**COII Cytochrome c oxidase subunit 2, Chlorocebus sabaeus**

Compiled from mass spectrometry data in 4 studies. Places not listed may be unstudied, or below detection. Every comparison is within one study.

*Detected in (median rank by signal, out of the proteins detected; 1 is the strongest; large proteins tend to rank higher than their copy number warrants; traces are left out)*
COS-7 cells | rank 150 of 7900 (1 study)
Vero E6 cells (Chlorocebus sabaeus with Severe acute respiratory syndrome coronavirus 2) | rank 510 of 1600 (3 studies, 450 to 2500)
Vero E6 cells | rank 2300 of 6100 (1 study)